== Vinculin immunoprecipitation versus control IgG from cultured rat cardiomyocytes ==

Vinculin is a mechanosensitive adaptor protein that links integrin-based adhesions and costameres to the actin cytoskeleton, and is recruited and activated under mechanical tension. Vinculin complexes were immunoprecipitated from spontaneously contracting cultured rat cardiomyocytes using an anti-vinculin antibody, and compared with precipitates made with non-specific control IgG. Proteins enriched in the vinculin precipitate are candidate interaction partners.

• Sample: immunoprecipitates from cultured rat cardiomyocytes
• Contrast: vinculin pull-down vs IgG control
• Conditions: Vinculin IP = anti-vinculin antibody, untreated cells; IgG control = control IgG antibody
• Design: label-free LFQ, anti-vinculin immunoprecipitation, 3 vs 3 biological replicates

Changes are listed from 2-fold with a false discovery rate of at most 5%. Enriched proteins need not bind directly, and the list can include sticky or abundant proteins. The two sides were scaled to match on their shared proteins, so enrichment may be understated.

Of 868 proteins compared, 22 were enriched.

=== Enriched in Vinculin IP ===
Vcl (Vinculin): 480x, 3/3 agree.

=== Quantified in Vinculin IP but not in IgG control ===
Arsi (Arylsulfatase I): 3/3 replicates; Aldh18a1: 3/3 replicates; Lman1 (Protein ERGIC-53): 3/3 replicates; Dock8 (Dedicator of cytokinesis 8): 3/3 replicates; Opa1 (Dynamin-like GTPase OPA1, mitochondrial): 3/3 replicates; Ctsc (Dipeptidyl peptidase 1): 3/3 replicates; Psma1 (Proteasome subunit alpha type-1): 3/3 replicates; Cyc1 (Cytochrome c-1): 3/3 replicates; Slc25a1 (Tricarboxylate transport protein, mitochondrial): 3/3 replicates; Vdac2 (Non-selective voltage-gated ion channel VDAC2): 3/3 replicates; Ywhah (14-3-3 protein eta): 3/3 replicates; Psmc6 (26S proteasome regulatory subunit 10B): 3/3 replicates; Tubg1 (Tubulin gamma-1 chain): 3/3 replicates; Mrps2 (Mitochondrial ribosomal protein S2): 3/3 replicates; Slc2a1 (Solute carrier family 2, facilitated glucose transporter member 1): 3/3 replicates; Nfkb1 (Nuclear factor NF-kappa-B p105 subunit): 3/3 replicates.
Kif2a (Kinesin-like protein KIF2A): 3/3 replicates; Hsd17b10 (3-hydroxyacyl-CoA dehydrogenase type-2): 3/3 replicates; Slc25a11 (Mitochondrial 2-oxoglutarate/malate carrier protein): 3/3 replicates; Nckipsd (NCK interacting protein with SH3 domain): 3/3 replicates; Arhgef18 (Rho/Rac guanine nucleotide exchange factor 18): 3/3 replicates.

Vinculin itself is strongly enriched, about 480-fold, confirming the pull-down worked. Many other proteins near the top were detected only in the vinculin precipitate, including mitochondrial proteins such as OPA1, cytochrome c1, VDAC2 and the citrate carrier, and proteasome subunits. Such proteins are frequent nonspecific binders in immunoprecipitations, so their presence alone is weak evidence of a direct association with vinculin.